Title: Peroxisomal succinyl-coenzyme A thioesterase (ACOT4), Homo sapiens

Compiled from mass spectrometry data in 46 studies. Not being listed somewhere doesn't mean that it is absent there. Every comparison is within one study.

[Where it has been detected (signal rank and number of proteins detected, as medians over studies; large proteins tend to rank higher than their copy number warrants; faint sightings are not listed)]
• articular cartilage; #140 of 490 (1 study)
• hepatocytes; #2100 of 4500 (3 studies, 1300 to 2300)
• liver spheroids; #2400 of 5900 (1 study)
• kidney; #2500 of 6400 (1 study)
• hepatocyte spheroids; #2100 of 3700 (1 study)
• primary hepatocytes; #2600 of 5400 (2 studies)
• liver; #2800 of 5100 (8 studies, middle half 2500 to 3500)
• T47D cells; #3400 of 6400 (2 studies, 3300 to 3500)
• BT-20 cells; #3900 of 8100 (1 study)
• SW1463 cells; #4200 of 8600 (1 study)
• BT-474 cells; #4300 of 8000 (2 studies, 2800 to 5900)
• SCaBER cells; #3600 of 5400 (1 study)
• trophectoderm-like cells; #4700 of 8600 (1 study)
• SW620 cells; #4800 of 7900 (1 study)
• MDA-MB-231 cells; #4800 of 7900 (2 studies, 4000 to 5600)
• kidney tubulointerstitium; #4600 of 6800 (1 study)
• RC-K8 cells; #5000 of 7800 (1 study)
• SU.86.86 cells; #5200 of 7900 (1 study)
• PSN1 cells; #5600 of 8900 (1 study)
• NCI-H660 cells; #6400 of 9500 (1 study)

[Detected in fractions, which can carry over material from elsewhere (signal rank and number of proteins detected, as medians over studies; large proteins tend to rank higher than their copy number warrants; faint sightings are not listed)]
• N/TERT keratinocytes, cell surface; #830 of 2800 (1 study)

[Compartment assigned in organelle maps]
• nucleus (UniProt gives peroxisome); NCI-H1568 cells
• peroxisome; U2OS cells
• cytosol, including cytoskeleton (UniProt gives peroxisome); HCC827 cells

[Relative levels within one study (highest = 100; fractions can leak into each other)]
• HCC1419 cells 100, T47D cells 68, BT-20 cells 55, MDA-MB-157 cells 44, down to MCF7 cells 19
• NALM-16 cells 100, COG-LL-356h cells 99, LC4-1 cells 64, TALL-104 cells 59, down to MHH-CALL-4 cells 5
• NOMO-1 cells 100, MOLM-16 cells 21

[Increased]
• induced hepatocytes vs iPSCs, both control, in induced hepatocytes differentiated from human iPSCs in culture vs human induced pluripotent stem cells: 3.5-fold (n=5)
• day 17 of differentiation vs day 0 iPSCs, in human Ff-I01 iPSCs differentiated into hepatocyte-like cells in 2D culture: 5.1-fold (n=2)
• day 21 of differentiation vs day 0 iPSCs, in human Ff-I01 iPSCs differentiated into hepatocyte-like cells in 2D culture: 4.2-fold (n=3)
• DOT1L inhibitor plus EZH2 inhibitor vs DMSO, in human OCI-Ly8 diffuse large B cell lymphoma cells: 2-fold (n=4)
• 500 nM brequinar (7 days) vs DMSO, in human PaTu-8902 pancreatic cancer cells: 1.6-fold (n=3)
• 5 uM brequinar (7 days) vs DMSO, in human PaTu-8902 pancreatic cancer cells: 1.8-fold (n=3)
• SW620 vs SW480 cells, in human SW620 colorectal adenocarcinoma cells vs human SW480 colorectal adenocarcinoma cells: 1.7-fold (n=3)
• Semliki Forest virus infection vs mock, in human THP-1 cells: 2.1-fold (n=4)
• 40 nM bis-HTE-dd-cGAMP for 18 h vs untreated, in human THP-1 monocytic cells: 2-fold (n=4)
• MVA infection (12 h) vs mock-infected (12 h), in PMA-differentiated human THP-1 macrophages: 1.5-fold (n=2)

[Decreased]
• FBL knockdown vs scrambled control, 96 h, in cultured human cells: 1.6-fold (n=3)